## Macaca mulatta TUFM, Elongation factor Tu [F7ELD6]

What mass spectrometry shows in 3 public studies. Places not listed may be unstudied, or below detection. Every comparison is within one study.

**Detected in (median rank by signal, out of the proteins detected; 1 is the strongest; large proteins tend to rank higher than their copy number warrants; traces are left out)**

- adrenal gland — no. 110 of 7100 (1 study)
- heart — no. 110 of 3300 (1 study)
- kidney — no. 160 of 5900 (1 study)
- duodenum — no. 180 of 5900 (1 study)
- hypothalamus — no. 210 of 6100 (1 study)
- thymus — no. 220 of 6800 (1 study)
- superior temporal gyrus — no. 210 of 6000 (1 study)
- supramarginal gyrus — no. 220 of 6200 (1 study)
- frontal pole — no. 240 of 6000 (1 study)
- fallopian tube — no. 250 of 6400 (1 study)
- hippocampus — no. 250 of 5800 (1 study)
- pituitary gland — no. 300 of 7200 (1 study)
- ileocecum — no. 300 of 5300 (1 study)
- pancreas — no. 300 of 5300 (1 study)
- spleen — no. 350 of 6400 (1 study)
- ovary — no. 290 of 4400 (1 study)
- liver — no. 310 of 4900 (1 study)
- stomach — no. 370 of 6600 (1 study)
- entorhinal cortex — no. 200 of 1300 (1 study)
- cecum — no. 480 of 6500 (1 study)
- uterus — no. 410 of 4800 (1 study)
- skeletal muscle — no. 280 of 2000 (1 study)
- primary visual cortex — no. 230 of 1200 (1 study)
- lung — no. 550 of 6200 (1 study)
- thyroid gland — no. 580 of 5000 (1 study)
- dorsolateral prefrontal cortex — no. 270 of 1100 (1 study)
- skin of back — no. 610 of 5300 (1 study)
- facial skin — no. 490 of 3400 (1 study)
- femoral artery — no. 500 of 3500 (1 study)
- carotid artery — no. 570 of 4500 (1 study)
- femoral vein — no. 550 of 3300 (1 study)
- aortic arch — no. 780 of 4800 (1 study)

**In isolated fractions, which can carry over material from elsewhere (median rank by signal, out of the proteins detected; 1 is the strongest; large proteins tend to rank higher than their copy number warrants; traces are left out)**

- prefrontal cortex, heat-stable fraction — no. 360 of 1200 (1 study)